Hydroxylysine kinase (Hykk) in Rattus norvegicus

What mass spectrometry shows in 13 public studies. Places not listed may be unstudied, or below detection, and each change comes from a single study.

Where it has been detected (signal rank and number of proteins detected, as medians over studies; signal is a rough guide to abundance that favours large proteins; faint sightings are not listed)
kidney [rank 290 of 6200 (4 studies, 250 to 450)]
urine [rank 420 of 1900 (1 study)]
kidney tubules [rank 750 of 5900 (1 study)]
liver [rank 1000 of 3700 (7 studies, 800 to 1900)]
glomerulus [rank 1800 of 6200 (1 study)]
lung [rank 4200 of 7600 (2 studies, 2600 to 5900)]
neurointermediate lobe of pituitary [rank 4600 of 7000 (1 study)]

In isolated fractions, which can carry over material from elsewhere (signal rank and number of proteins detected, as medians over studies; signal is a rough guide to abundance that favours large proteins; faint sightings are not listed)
juxtamedullary renal cortex, depleted of abundant proteins [rank 79 of 1500 (1 study)]
outer renal cortex, depleted of abundant proteins [rank 82 of 1500 (1 study)]

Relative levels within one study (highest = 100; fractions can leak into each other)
kidney 100, lung 5, testis 2

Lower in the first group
pregnancy (day 18 of gestation) vs non-pregnant, in liver of adult female Wistar rats: 1.7-fold (n=7)

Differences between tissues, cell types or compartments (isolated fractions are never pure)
brain vs liver, in Rattus norvegicus: quantified only in liver (n=3)
kidney vs liver, in Rattus norvegicus: 4.2-fold higher (n=3)
tubules vs glomeruli, after ex vivo perifusion, in Rattus norvegicus: 5-fold higher (n=3)
lung vs kidney, in Rattus norvegicus: 23-fold lower (n=4)
testis vs kidney, in Rattus norvegicus: 62-fold lower (n=4)
testis vs liver, in Rattus norvegicus: quantified only in liver (n=3)